Mus musculus Ndel1 Nuclear distribution protein nudE-like 1

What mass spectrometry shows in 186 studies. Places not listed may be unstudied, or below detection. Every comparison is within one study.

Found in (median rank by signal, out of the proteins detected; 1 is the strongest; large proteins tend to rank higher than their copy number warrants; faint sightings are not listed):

• visceral adipose tissue | rank 740 of 8700 (1 study)
• subcutaneous adipose tissue | rank 750 of 8700 (1 study)
• thalamus | rank 1800 of 8800 (1 study)
• frontal cortex | rank 1700 of 5400 (2 studies, 1500 to 2000)
• hypothalamus | rank 2000 of 6300 (6 studies, 870 to 2700)
• hippocampal neurons | rank 2100 of 7300 (2 studies, 1100 to 3100)
• nucleus accumbens | rank 2000 of 5400 (1 study)
• cortical neurons | rank 2200 of 6500 (4 studies, 770 to 3100)
• brown adipose tissue | rank 2300 of 7000 (2 studies, 810 to 3800)
• hippocampal CA pyramidal cell layer | rank 1700 of 3800 (1 study)
• prefrontal cortex | rank 2100 of 5600 (4 studies, 1900 to 2700)
• brain | rank 2100 of 5400 (37 studies, middle half 1900 to 2600)
• cultured hippocampal neurons | rank 1900 of 4400 (1 study)
• striatum | rank 2200 of 5700 (7 studies, 1700 to 2500)
• cerebral cortex | rank 2400 of 6500 (10 studies, middle half 2200 to 2800)
• midbrain | rank 2200 of 5100 (1 study)
• ventral tegmental area | rank 1800 of 3200 (1 study)
• hippocampus | rank 2300 of 5000 (26 studies, middle half 1900 to 2600)
• dentate gyrus granule cell layer | rank 2000 of 3700 (1 study)
• olfactory bulb | rank 2100 of 3600 (3 studies, 1800 to 2200)
• corpus callosum | rank 2400 of 5100 (2 studies, 2400 to 2500)
• dentate gyrus | rank 2300 of 4700 (1 study)
• glomerulus | rank 2800 of 6300 (1 study)
• iKras PDAC cells | rank 2500 of 5100 (1 study)
• retina | rank 3200 of 7700 (1 study)
• intestinal crypts | rank 2300 of 4100 (1 study)
• muscle | rank 2200 of 3500 (1 study)
• cortex | rank 2400 of 4200 (1 study)
• cortico-hippocampal neurons | rank 2300 of 3800 (1 study)
• mixed forebrain culture | rank 2200 of 3300 (1 study)
• spinal cord | rank 2800 of 5400 (2 studies, 1800 to 3800)
• E0771 cells | rank 3200 of 6000 (1 study)
• pancreas | rank 3600 of 7900 (1 study)
• skeletal muscle | rank 2500 of 3700 (2 studies)
• skin fibroblasts | rank 3000 of 5400 (1 study)
• intestine | rank 3600 of 7600 (3 studies, 2900 to 4800)
• cortical cultures (Mus musculus with Human alphaherpesvirus 1) | rank 2700 of 4100 (1 study)
• cerebellum | rank 3400 of 6300 (6 studies, 1700 to 4200)
• large intestine | rank 3700 of 7300 (1 study)
• full-grown oocytes | rank 2800 of 4200 (1 study)
• circle of Willis | rank 2700 of 4000 (1 study)
• primary neurons | rank 4300 of 9200 (1 study)
• podocytes | rank 4000 of 7400 (1 study)
• liver | rank 3900 of 6800 (8 studies, middle half 2100 to 4400)
• kidney | rank 3700 of 6300 (6 studies, 2300 to 4300)
• dorsal root ganglion | rank 4200 of 7900 (3 studies, 3600 to 6300)
• neuroblastoma tumor | rank 4300 of 8200 (2 studies, 3900 to 4800)
• lung fibroblasts | rank 4100 of 7100 (1 study)
• mini-oocytes | rank 3800 of 6000 (1 study)
• embryonic fibroblasts | rank 4100 of 6800 (9 studies, middle half 3900 to 5100)
• sciatic nerve | rank 4100 of 6700 (4 studies, 2600 to 4500)
• liver sinusoidal endothelial cells | rank 4000 of 6500 (1 study)
• small intestine | rank 3900 of 6000 (2 studies, 3200 to 4500)
• fibroblasts | rank 4500 of 7900 (1 study)
• femur | rank 4000 of 6200 (1 study)
• testis | rank 5000 of 9500 (2 studies, 4400 to 5600)
• forebrain | rank 4500 of 7600 (1 study)
• microglia | rank 4300 of 7000 (3 studies, 2900 to 5300)
• subcutaneous white adipose tissue | rank 4100 of 6100 (1 study)
• kidney tubules | rank 4300 of 6600 (1 study)
• brain endothelial cells | rank 4600 of 7200 (1 study)
• glomeruli | rank 5300 of 9700 (1 study)
• lung | rank 4500 of 7000 (3 studies, 2400 to 6600)
• splenic red pulp macrophages | rank 4300 of 6400 (1 study)
• stomach | rank 4800 of 7700 (3 studies, 3900 to 5400)
• paw skin | rank 4500 of 6900 (2 studies, 4100 to 4900)
• peritoneal macrophages | rank 4500 of 6800 (1 study)
• colon | rank 4500 of 6600 (2 studies, 2200 to 6800)
• colon epithelial cells | rank 4600 of 6800 (1 study)
• pancreatic islets | rank 5100 of 8400 (3 studies, 2200 to 5300)
• spinal cord stem cell cultures | rank 5000 of 7700 (1 study)
• spleen | rank 5800 of 8400 (2 studies, 5700 to 5900)
• kidney glomerulus | rank 6000 of 8800 (1 study)

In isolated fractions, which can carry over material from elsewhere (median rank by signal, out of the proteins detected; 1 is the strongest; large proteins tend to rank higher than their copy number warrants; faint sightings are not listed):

• cerebral cortex, synaptoneurosomes | rank 2000 of 8600 (1 study)
• hippocampus, synaptosomes | rank 1800 of 6600 (2 studies, 1400 to 2100)
• striatum, synaptosomes | rank 2000 of 7800 (1 study)
• cerebral cortex, synaptosomes | rank 2000 of 8100 (1 study)

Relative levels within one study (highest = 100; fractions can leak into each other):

• brain 100, kidney 42, liver 33
• brain 100, kidney 64, heart 46, skeletal muscle 43, down to spleen 18
• frontal cortex 100, olfactory bulb 88, striatum 87, hippocampus 82, down to cerebellum 45

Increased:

• 6-AN/Cys@ZIF-8 (24 h) vs untreated, in mouse Hepa1-6 hepatoma cells: 1.7× (n=4)
• day 4 neutrophils vs day 0 progenitors, control cells, in neutrophils differentiated from mouse Hoxb8 cells for 4 days vs mouse Hoxb8 cell-derived progenitors, before differentiation: 1.6× (n=3)
• Psmb7 knockout vs ROSA control knockout, both stimulated with LPS, in RAW264.7-Dox-Cas9 mouse macrophage cells with Cas9 induced by doxycycline: 2.4× (n=3)

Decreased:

• wild-type C. rodentium-attached cells (6 dpi) vs uninfected, in EpCAM+ colonic epithelial cells sorted from distal colon of C57BL/6 mice: 1.5× (n=3)
• CRM12 C. rodentium-attached cells (6 dpi) vs uninfected, in EpCAM+ colonic epithelial cells sorted from distal colon of C57BL/6 mice: 1.5× (n=3)
• oxaliplatin (50 uM, 48 h) vs vehicle, in cultured dorsal root ganglion explants of adult wild-type mice: 1.6× (n=4)
• 4F mini-oocytes (day 21) vs in vivo fully grown oocytes, in oocyte-like cells (mini-oocytes) induced in culture from mouse embryonic stem cells vs fully grown oocytes collected from ovaries of mice: 1.5× (n=3)
• 8F mini-oocytes (day 21) vs in vivo fully grown oocytes, in oocyte-like cells (mini-oocytes) induced in culture from mouse embryonic stem cells vs fully grown oocytes collected from ovaries of mice: 1.7× (n=3)
• 24 h 2D culture of primary hepatocytes vs whole liver, in primary hepatocytes isolated from liver of adult male C57BL/6NTac mice and 2D-cultured vs liver of adult male C57BL/6NTac mice: 2.9× (n=8)

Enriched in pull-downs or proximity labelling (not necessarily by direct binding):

• TH-Cre;Rosa26-TurboID biotinylated-protein pull-down vs wild-type without TurboID, in streptavidin pull-downs from brainstem of adult mice: quantified only in TurboID mice (n=3)
• HA ribosome pull-down vs control without HA, sham surgery, in TRAP eluates from hearts of RiboTag mice: 3.6× (n=4)
• HA ribosome pull-down vs control without HA, after transverse aortic constriction, in TRAP eluates from hearts of RiboTag mice: 5.6× (n=4)
• anti-IgLON5 antibody-induced IgLON5 cluster proximity labeling vs control IgG labeling, in primary hippocampal neurons from wild-type neonatal mice cultured to DIV12, biotinylated by antibody-guided proximity labeling: 3.1× (n=4)
• wild-type Cplx4 peptide pull-down vs SNARE-binding-deficient mutant Cplx4 peptide pull-down, in Cplx4 peptide affinity purifications from detergent extracts of adult mouse retina: 3.1× (n=6, technical repeats)
• Anxa1-Cre APEX2 pull-down vs Cre-negative control, Lrrk2 G2019S vehicle, in streptavidin pull-downs of APEX2-biotinylated proteins from the striatum of adult mice with Anxa1-Cre-targeted dopamine axons: quantified only in G2019S vehicle (n=3)

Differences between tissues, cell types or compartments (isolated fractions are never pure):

• cerebellum vs hippocampus, males, in Mus musculus synaptic membranes: 1.9× lower (n=4)
• cerebellum vs frontal cortex, in Mus musculus: 2.1× lower (n=8)
• dorsal spinal cord vs dorsal root ganglia, in Mus musculus: 1.6× higher (n=6)
• kidney vs brain, in Mus musculus: 2.4× lower (n=2)
• kidney vs liver, ZT4, in Mus musculus nuclear extract: 1.8× higher (n=3)
• kidney vs liver, ZT7, in Mus musculus nuclear extract: 5.4× higher (n=3)
• liver vs brain, in Mus musculus: 3× lower (n=2)

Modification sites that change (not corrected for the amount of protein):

• S194 phosphorylation (Q9ERR1): p38a deletion (4-hydroxytamoxifen) vs ethanol vehicle, in mouse mammary tumour cells with a conditional p38a (Mapk14) allele, SILAC-labelled cultures, phosphopeptide-enriched: 1.6× higher (n=7)
• S194 and/or S198 phosphorylation (Q9ERR1): LY2090314 (100 nM, 20 min) vs DMSO, in mouse 3T3-L1 adipocytes differentiated in culture: 3.8× lower (n=4)
• S194 and/or S198 phosphorylation (Q9ERR1): chronic insulin vs untreated, both insulin-stimulated, in mouse 3T3-L1 adipocytes differentiated in culture: 2× higher (n=4)
• S194 and/or S198 phosphorylation (Q9ERR1): 6 h of epiblast-like cell induction vs untreated, in mouse embryonic stem cells (E14TG2a) differentiated towards epiblast-like cells: 4× higher (n=4)
• S194 and/or S198 phosphorylation (Q9ERR1): 72 h of epiblast-like cell induction vs untreated, in mouse embryonic stem cells (E14TG2a) differentiated towards epiblast-like cells: 3.6× higher (n=4)
• S198 phosphorylation (Q9ERR1): HBSS starvation (1 h) vs fed DMEM, in ULK1-re-expressing cells, in ULK1/ULK2 double knockout mouse embryonic fibroblasts: 2× lower (n=5)
• S198 phosphorylation (Q9ERR1): 4OHT induction of cRAF-ErT2 (2 h) vs non-induced, both with DMSO, in Erk1-knockout, Erk2-null mouse embryonic stem cells expressing analogue-sensitive Erk2 Q103A and inducible cRAF-ErT2: 1.4× higher (n=3)
• S198 phosphorylation (Q9ERR1): p38a deletion (4-hydroxytamoxifen) vs ethanol vehicle, in mouse mammary tumour cells with a conditional p38a (Mapk14) allele, SILAC-labelled cultures, phosphopeptide-enriched: 1.7× higher (n=7)
• S215 and/or T219 phosphorylation (Q9ERR1): insulin (100 nM, 10 min) vs no insulin, in dexamethasone-treated cells, in mouse 3T3-L1 adipocytes differentiated in culture: quantified only in dex insulin (n=4)
• S215 and/or T219 phosphorylation (Q9ERR1): insulin (100 nM, 10 min) vs no insulin, in TNF-treated cells, in mouse 3T3-L1 adipocytes differentiated in culture: 3.2× higher (n=4)
• S215 and/or T219 phosphorylation (Q9ERR1): insulin (100 nM, 10 min) vs no insulin, in MPQ-treated cells, in mouse 3T3-L1 adipocytes differentiated in culture: quantified only in MPQ insulin (n=4)
• S215 and/or T219 phosphorylation (Q9ERR1): chronic insulin vs untreated, both insulin-stimulated, in mouse 3T3-L1 adipocytes differentiated in culture: 2.1× lower (n=4)
• S215 and/or T219 phosphorylation (Q9ERR1): antimycin A vs untreated, both insulin-stimulated, in mouse 3T3-L1 adipocytes differentiated in culture: 1.7× lower (n=4)
• S215 and/or T219 phosphorylation (Q9ERR1): 4OHT induction of cRAF-ErT2 (2 h) vs non-induced, both with DMSO, in Erk1-knockout, Erk2-null mouse embryonic stem cells expressing analogue-sensitive Erk2 Q103A and inducible cRAF-ErT2: 1.7× higher (n=3)
• S231 phosphorylation (Q9ERR1): day 3 vs day 1 after plating, wild-type Erk1, in mouse NIH3T3 cell clones stably expressing human Erk1: 3× lower (n=3)